## Mus musculus Dhtkd1 2-oxoadipate dehydrogenase complex component E1

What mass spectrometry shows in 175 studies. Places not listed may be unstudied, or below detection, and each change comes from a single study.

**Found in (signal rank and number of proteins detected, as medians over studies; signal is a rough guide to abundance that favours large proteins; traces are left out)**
- lacrimal gland [no. 170 of 1500 (1 study)]
- kidney tubules [no. 810 of 6100 (2 studies, 800 to 810)]
- kidney cortex [no. 500 of 1700 (1 study)]
- liver [no. 1100 of 4800 (87 studies, middle half 700 to 1400)]
- hepatocytes [no. 1200 of 5300 (4 studies, 420 to 2500)]
- kidney [no. 1300 of 5100 (27 studies, middle half 650 to 1700)]
- CGR8 cells [no. 1400 of 6000 (1 study)]
- primary hepatocytes [no. 1500 of 4900 (2 studies)]
- gonadal adipose tissue [no. 2000 of 6400 (1 study)]
- subcutaneous adipose tissue [no. 2400 of 8700 (1 study)]
- mini-oocytes [no. 2200 of 6000 (1 study)]
- kidney (Mus musculus with Mouse kidney parvovirus) [no. 1300 of 2100 (1 study)]
- reprogrammed hepatocytes [no. 1800 of 3800 (1 study)]
- gastruloids [no. 2100 of 5000 (1 study)]
- visceral adipose tissue [no. 2900 of 8700 (1 study)]
- subcutaneous white adipose tissue [no. 2600 of 5900 (2 studies, 2400 to 2900)]
- glomerulus [no. 2300 of 4200 (3 studies, 1700 to 3400)]
- embryonic stem cells [no. 2600 of 5100 (18 studies, middle half 1800 to 2700)]
- pluripotent stem cells [no. 3200 of 7000 (1 study)]
- kidney glomerulus [no. 3600 of 8800 (1 study)]
- oocytes [no. 2600 of 4700 (2 studies, 2200 to 3100)]
- muscle [no. 2300 of 3500 (1 study)]
- epididymal white adipose tissue [no. 3000 of 5900 (2 studies, 1600 to 4400)]
- pancreas [no. 2900 of 4800 (2 studies, 1300 to 4400)]
- spermatocytes [no. 3400 of 7000 (1 study)]
- brown adipose tissue [no. 3300 of 6100 (3 studies, 1000 to 3300)]
- testis [no. 3800 of 7800 (4 studies, 2700 to 5900)]
- astrocytes [no. 3400 of 5500 (1 study)]
- pancreatic islets [no. 4300 of 8400 (3 studies, 3500 to 4400)]
- colon epithelial cells [no. 3200 of 4700 (1 study)]
- cancer-associated fibroblasts [no. 3500 of 5500 (1 study)]
- LM3 cells [no. 3700 of 5800 (1 study)]
- MIN6 cells [no. 4400 of 8300 (1 study)]
- posterior presomitic mesoderm [no. 4600 of 7800 (1 study)]
- anterior presomitic mesoderm [no. 4600 of 7800 (1 study)]
- spermatogonia [no. 4500 of 7300 (1 study)]
- somites [no. 4700 of 7800 (1 study)]
- stomach [no. 4600 of 7100 (1 study)]
- NSC-34 cells [no. 4400 of 6300 (1 study)]
- embryonic fibroblasts [no. 5300 of 8800 (1 study)]
- round spermatids [no. 4800 of 7000 (1 study)]
- gonadal white adipocytes [no. 5000 of 7600 (1 study)]
- fibroblasts [no. 5200 of 7900 (1 study)]

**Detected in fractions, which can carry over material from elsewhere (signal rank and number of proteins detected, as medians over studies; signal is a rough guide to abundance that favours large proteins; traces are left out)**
- primary hepatocytes, insoluble fraction [no. 260 of 2200 (1 study)]
- kidney, mitochondria [no. 200 of 1100 (2 studies, 110 to 290)]
- liver, mitochondria [no. 260 of 1500 (6 studies, 72 to 600)]
- liver, nuclear extract [no. 750 of 6500 (1 study)]
- liver, cytoplasm [no. 760 of 6600 (1 study)]
- kidney, nuclear extract [no. 1300 of 7200 (1 study)]

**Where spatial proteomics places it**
- mitochondrion [E14TG2a cells]

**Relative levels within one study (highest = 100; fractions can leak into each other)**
- liver mitochondria 100, kidney mitochondria 50, heart mitochondria 4, brown adipose tissue mitochondria 2
- kidney 100, liver 97, brain 8
- kidney 100
- liver 100, kidney 85, brain 18
- kidney 100, liver 75, gonadal adipose tissue 25, subcutaneous white adipose tissue 19, down to brain 6

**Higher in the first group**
- T-cadherin siRNA vs control siRNA — C2C12 mouse myotubes — 1.8x (n=4)
- mTOR inhibitor (48 h) vs untreated — mouse E14 embryonic stem cells — 1.8x (n=3)
- Lsd1 knockout vs wild type — mouse CCE embryonic stem cells — 1.3x (n=4)
- 4 weeks vs 1 week of age — kidney of C57BL/6J mice — 4.8x (n=10)
- IMT vs vehicle, both on a chow diet — liver tissue of adult male C57BL/6N mice on a chow diet — 1.6x (n=3)
- IMT vs vehicle, both on a high-fat diet — liver tissue of adult male C57BL/6N mice on a high-fat diet — 1.7x (n=3)
- high-fat diet alternating with ketogenic diet vs high-fat diet alone — liver of adult male C57BL/6J mice — 1.7x (n=2)
- 4 weeks vs 1 week of age — liver of C57BL/6J mice — 1.6x (n=10)
- hepatocyte Tsc1 knockout vs wild type — livers of adult female mice after 24 h fasting — 1.4x (n=4)
- liver-specific Lonp1 knockout vs wild type — liver of mice — 3.2x (n=3)
- p62 T352A knock-in vs p62 wild type, both with hepatocyte Atg7 knockout — cytoplasmic fraction of livers from 3-month-old C57BL/6 mice — 1.6x
- 32 °C vs 37 °C, both in 350 mOsm/l medium — quiescent primary lung fibroblasts from mice, grown to confluence in culture — 1.4x (n=2)
- Ndufs4 knockout vs non-targeting control — allograft tumors of mouse melanoma cells grown in C57BL/6 mice — 1.3x (n=4)
- 4F mini-oocytes (day 21) vs in vivo fully grown oocytes — oocyte-like cells (mini-oocytes) induced in culture from mouse embryonic stem cells vs fully grown oocytes collected from ovaries of mice — 5.2x (n=3)
- 8F mini-oocytes (day 21) vs in vivo fully grown oocytes — oocyte-like cells (mini-oocytes) induced in culture from mouse embryonic stem cells vs fully grown oocytes collected from ovaries of mice — 2.9x (n=3)
- 24 h 2D culture of primary hepatocytes vs whole liver — primary hepatocytes isolated from liver of adult male C57BL/6NTac mice and 2D-cultured vs liver of adult male C57BL/6NTac mice — 4.5x (n=8)

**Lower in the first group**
- 48 h of epiblast-like cell induction vs untreated — mouse embryonic stem cells (E14TG2a) differentiated towards epiblast-like cells — 1.8x (n=4)
- 72 h of epiblast-like cell induction vs untreated — mouse embryonic stem cells (E14TG2a) differentiated towards epiblast-like cells — 2x (n=4)
- serum/LIF steady state vs 2iL ground state — mouse E14Tg2a embryonic stem cells — 2.3x (n=3)
- epiblast-like stem cells (72 h) vs 2iL ground state — mouse E14Tg2a embryonic stem cells — 1.9x (n=3)
- 2iL to serum/LIF for 3 days vs 2iL — mouse E14Tg2a embryonic stem cells — 1.5x (n=3)
- 2iL to serum/LIF for 7 days vs 2iL — mouse E14Tg2a embryonic stem cells — 1.5x (n=3)
- XO vs XX wild type — female 1.8 XX mouse embryonic stem cells — 1.5x (n=6)
- epiblast-like cells (48 h differentiation) vs naive embryonic stem cells, both wild type — epiblast-like cells differentiated for 48 h from mouse J1 embryonic stem cells vs naive mouse J1 embryonic stem cells cultured in 2i/LIF — 1.6x (n=3)
- 48 h vs 0 h — mouse embryonic stem cell-derived gastruloids — 2.8x (n=3)
- 72 h vs 0 h — mouse embryonic stem cell-derived gastruloids — 2.9x (n=3)
- 96 h vs 0 h — mouse embryonic stem cell-derived gastruloids — 3.9x (n=3)
- 120 h vs 0 h — mouse embryonic stem cell-derived gastruloids — 4.2x (n=3)
- unilateral ureteral obstruction vs sham operation — kidney of adult mice — 25x (n=5)
- sepsis-associated acute kidney injury vs sepsis without kidney injury, both 24 h after LPS — kidney of adult male C57BL/6 mice — 1.6x (n=6)
- Pkd1nl/nl vs wild type — extracted fraction of kidneys from mice — 4.6x (n=4)
- DEN-induced tumor vs saline-treated liver — mitochondria isolated from liver of adult C3H/HeJ mice — 1.8x (n=8)
- DEN-induced tumor vs nontumor tissue of DEN-treated mice — mitochondria isolated from liver of adult C3H/HeJ mice — 3.2x (n=9)
- Apc/Smad4 intestinal cancer cachexia vs wild-type littermates, males — liver of C57BL/6N-background mice — 1.5x (n=2)
- SEKI melanoma xenograft cachexia vs tumour-free controls, females — liver of BALB/c nude mice — 1.3x (n=2)
- high-fat diet vs normal chow diet — liver of adult male C57BL/6J mice — 1.8x (n=2)
- hepatocyte-specific Atg7 knockout vs control — cytoplasmic fraction of livers from 3-month-old C57BL/6 mice — 2x
- ACE2 knockout vs wild type — liver of adult mice — 1.5x (n=4)
- old (24 months) vs young (3 months) — whole lung of C57BL/6 mice — quantified only in young (n=4)

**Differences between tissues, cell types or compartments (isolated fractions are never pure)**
- kidney vs liver — Mus musculus mitochondria — 2x lower (n=5)
- kidney vs brain — Mus musculus — 12x higher (n=2)
- kidney vs brain — Mus musculus — 4.8x higher (n=2)
- liver vs heart — Mus musculus mitochondria — 27x higher (n=5)
- liver vs brain — Mus musculus — 12x higher (n=2)
- liver vs brain — Mus musculus — 5.6x higher (n=2)
- lung vs kidney — Mus musculus — quantified only in kidney (n=3)
- lung vs liver, ZT7 — Mus musculus nuclear extract — 9.7x lower (n=3)